## Small molecules identified in Burkholderia thailandensis culture extracts

Extracts from cultures of Burkholderia thailandensis, a soil bacterium closely related to the pathogens B. pseudomallei and B. mallei, were analysed by untargeted liquid chromatography with tandem mass spectrometry. Compounds were named by matching fragmentation spectra against reference libraries, with several strains and sample preparations pooled. This species is known for its quorum-sensing systems, which use N-acyl homoserine lactones, and for making 2-alkyl-4-quinolones related to those of Pseudomonas aeruginosa.

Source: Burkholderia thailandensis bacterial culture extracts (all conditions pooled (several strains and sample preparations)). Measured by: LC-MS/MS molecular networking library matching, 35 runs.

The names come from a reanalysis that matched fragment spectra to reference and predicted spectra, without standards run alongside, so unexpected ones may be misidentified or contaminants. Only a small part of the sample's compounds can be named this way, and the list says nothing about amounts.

| molecule | runs seen in |
| --- | --- |
| 3-Hydroxydecanoyl glycine | 32/35 |
| Cyclo(His-Pro) | 31/35 |
| Lys-C8:0 | 22/35 |
| Cyclo(Trp-Pro) | 20/35 |
| 2-(Hept-2-en-1-yl)quinolin-4(1H)-one | 19/35 |
| 3-Hydroxy-C10-homoserine lactone | 16/35 |
| HHQ | 11/35 |
| 2-(2-Heptenyl)-3-methyl-4-quinolinol | 10/35 |
| Kynurenic acid | 4/35 |
| Anthranilic acid | 3/35 |
| C8-homoserine lactone | 2/35 |

Several matches belong to known Burkholderia signalling chemistry: the acyl homoserine lactones 3-hydroxy-C10-HSL and C8-HSL, and alkylquinolones including HHQ and a methylated 2-heptenyl quinolinol, with anthranilic acid as their biosynthetic precursor. Cyclic dipeptides such as cyclo(His-Pro) and cyclo(Trp-Pro) are common in bacterial cultures but can also come from peptone-based media. Library matching of this kind leaves most of the metabolome unnamed.